Title: Chlamydomonas reinhardtii CHLRE_04g215150v5 (Starch synthase, chloroplastic/amyloplastic)

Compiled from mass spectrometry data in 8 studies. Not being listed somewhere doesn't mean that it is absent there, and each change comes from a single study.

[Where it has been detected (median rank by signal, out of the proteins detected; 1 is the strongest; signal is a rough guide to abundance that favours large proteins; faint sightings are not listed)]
  cultured cells: no. 1600 of 3400 (7 studies, 1200 to 3100)

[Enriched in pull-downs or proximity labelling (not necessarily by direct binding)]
  uL5c-HA pull-down vs untagged control, both at 25 °C — anti-HA pull-downs of plastid ribosomes (uL5c-HA) from Chlamydomonas reinhardtii CC-1690 cells vs anti-HA pull-downs from Chlamydomonas reinhardtii CC-1690 cells without HA-tagged protein — quantified only in L5-HA 25C (n=3)
  uL5c-HA pull-down vs untagged control, both after 180 min at 40 °C — anti-HA pull-downs of plastid ribosomes (uL5c-HA) from Chlamydomonas reinhardtii CC-1690 cells vs anti-HA pull-downs from Chlamydomonas reinhardtii CC-1690 cells without HA-tagged protein — 39x (n=3)